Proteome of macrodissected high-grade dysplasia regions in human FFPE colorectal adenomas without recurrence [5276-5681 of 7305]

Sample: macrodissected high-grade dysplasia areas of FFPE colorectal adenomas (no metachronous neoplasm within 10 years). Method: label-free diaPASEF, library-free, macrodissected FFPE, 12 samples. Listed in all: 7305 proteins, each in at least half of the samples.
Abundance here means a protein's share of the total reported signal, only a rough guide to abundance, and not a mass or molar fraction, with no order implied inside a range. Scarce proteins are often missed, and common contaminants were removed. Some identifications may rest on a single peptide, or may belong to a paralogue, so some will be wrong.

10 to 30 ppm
- ABCC4
- ACP6
- ADA2
- ADCK5
- ADGRG1
- ADH1B
- ADIPOQ
- ADISSP
- AFTPH
- ALKBH7
- AMBRA1
- AMT
- ANKRD13A
- ANLN
- ANTXR1
- ANTXR2
- APBB1IP
- ARHGEF17
- ATAT1
- ATF7IP
- ATP11A
- ATP6V0A2
- ATRIP
- AURKB
- AUTS2
- B3GALT6
- B4GALT1
- B4GALT7
- BAG2
- BAIAP2
- BAK1
- BCAR3
- BCL7C
- BRD8
- BSCL2
- C11orf98
- C12orf57
- C19orf12
- C1GALT1
- C1orf52
- C1R
- CAMSAP1
- CAPN15
- CBLC
- CCDC88C
- CD276
- CDC16
- CDC34
- CDHR2
- CDK18
- CDK4
- CENPC
- CEP43
- CFAP410
- CFD
- CHMP5
- CHST5
- CKS2
- CLIC2
- CLN6
- CMSS1
- CNOT11
- CNOT4
- CNOT8
- COBL
- COL21A1
- COL5A2
- COMMD8
- COPS7B
- COX7B
- CRBN
- CRELD2
- CROT
- CTDNEP1
- CTDSPL2
- CTR9
- CYBC1
- CYP4F2
- DCTN5
- DCUN1D5
- DDB2
- DDHD2
- DDX55
- DDX59
- DGAT1
- DHPS
- DHX29
- DHX33
- DHX35
- DNAJB12
- DNAJC21
- DNAJC5
- DNM1
- DPP8
- DSCAML1
- DSN1
- DTX2
- DUS2
- ELP4
- ELP6
- EMC9
- EMILIN2
- EPSTI1
- ESPN
- ETV6
- EXOSC7
- EXPH5
- EYA3
- FABP6
- FAM171A1
- FAM20B
- FARS2
- FMO3
- FMOD
- FOXP4
- FTSJ1
- FURIN
- FYTTD1
- GATA6
- GBA2
- GCHFR
- GDAP1
- GIGYF1
- GM2A
- GP5
- GPAT4
- GPC1
- GPC4
- GPC6
- GPR107
- GPT2
- GRAMD1A
- GRB7
- GSTM2
- GSTZ1
- GTF2H4
- H2AC4/H2AC25/H2AC6
- HACL1
- HCK
- HMG20A
- HNF1B
- HPGD
- HSDL1
- HSPA12B
- HSPA4L
- HSPB6
- HSPB8
- ICAM1
- IFRD2
- IFT74
- IGF1R
- IGHG3
- IGHV1-46
- IGHV1-69
- IGLV1-40
- IGLV2-14
- INPP4B
- INPP5K
- INTS4
- IQSEC2
- IRAG1
- IRF4
- ITGA4
- KALRN
- KANK1
- KCTD5
- KHK
- KIF13A
- KIF1C
- KIF2C
- KRT7
- KYNU
- LDHD
- LENG1
- LIPE
- LLGL1
- LMBRD2
- LRRC8E
- LRRK1
- LRWD1
- LSM14B
- MADD
- MAGED4
- MALSU1
- MAP4K4
- MAPKAPK3
- MARCHF6
- MED17
- MED26
- MED8
- MEST
- METTL14
- Mgu
- MIF4GD
- MINDY3
- MIS18BP1
- MITF
- MLLT1
- MLST8
- MMP15
- MORC3
- MRPL42
- MRPL55
- MRS2
- MST1R
- MSTO1
- MT-CO3
- MT-ND1
- MTERF1
- MTMR6
- MTO1
- NAA30
- NAA35
- NCALD
- NCBP2AS2
- NCKIPSD
- NCOA2
- NCOA6
- NDUFAF6
- NFIA
- NFKBIA
- NHERF4
- NME6
- NOL3
- NOL8
- NOS3
- NOSTRIN
- NSL1
- NSUN4
- NT5E
- OSBPL10
- OSBPL2
- OSBPL9
- OXSM
- PACS2
- PADI4
- PARD3B
- PCK1
- PCNT
- PCOLCE
- PDCD7
- PDCL
- PGPEP1
- PHC2
- PIGG
- PIK3C3
- PIP4K2B
- PLEK2
- PLEKHO2
- PLPP2
- PLPP6
- PMM1
- PNISR
- POLD3
- POLE3
- POLR2D
- POLR2J/POLR2J2/POLR2J3
- POLR3B
- POP7
- PPIL2
- PPP1R37
- PPP2R2D
- PPP4R3A
- PPP4R3B
- PRKACA
- PRKCI
- PSMG3
- PTAR1
- PTPMT1
- PWWP2A
- QRSL1
- RAB12
- RABEP1
- RABGAP1L
- RAD18
- RALBP1
- RAPH1
- RASSF7
- RBM33
- REEP3
- REEP4
- RENBP
- REPS1
- RET
- RIF1
- RIGI
- RIPK1
- RIPOR1
- RNASEH2B
- RNF123
- RNMT
- RNPC3
- RRAS2
- RREB1
- RRP7A
- RWDD4
- SAP18
- SCAF11
- SCPEP1
- SCYL3
- SDC2
- SEC14L2
- SEC62
- SELENOS
- SENP1
- SENP3
- SEPTIN10
- SEPTIN3
- SESTD1
- SH2B1
- SH3D19
- SHKBP1
- SHROOM1
- SIRPA/SIRPB1
- SLC12A9
- SLC1A4
- SLC25A19
- SLC25A28
- SLC25A48
- SLC26A3
- SLC2A3
- SLC4A1AP
- SMC5
- SNRNP27
- SNX11
- SNX14
- SNX8
- SOAT1
- SOS1
- SPARC
- SQLE
- SRSF11
- STRN3
- STX16
- STXBP5
- SULT2B1
- SURF6
- SUZ12
- SYNJ2
- TAB2
- TAF12
- TAF6L
- TAPT1
- TARS3
- TBC1D1
- TBC1D10C
- TBC1D13
- TBC1D24
- TBC1D8B
- TECPR1
- THTPA
- TIMM10B
- TJAP1
- TLR3
- TMC5
- TMEM186
- TMEM259
- TMEM41B
- TMEM45B
- TMEM51
- TNRC18
- TOX4
- TP53I11
- TRAM1
- TRAPPC2/TRAPPC2B
- TRIM24
- TRIM33
- TRIM38
- TRIO
- TRIP4
- TRMT2A
- TRMT5
- TRMT61A
- TRPC4/TRPC5
- TRUB2
- TTC17
- TTI1
- TWNK
- TYW1
- UBE2E3
- UBE2S
- UEVLD
- UGT2A3
- UHRF1
- USP16
- USP25
- USP40
- UTP15
- VANGL1
- VPS50
- VSIG2
- WDR41
- WDR5
- WDR59
- WDTC1
- WIPI1
- WIPI2
- XRCC4
- YBX2
- ZC3H13
- ZC3H8
- ZFAND1
- ZNF830
- ZNG1F/ZNG1C/ZNG1E/…
- ZNHIT6
- ZSWIM8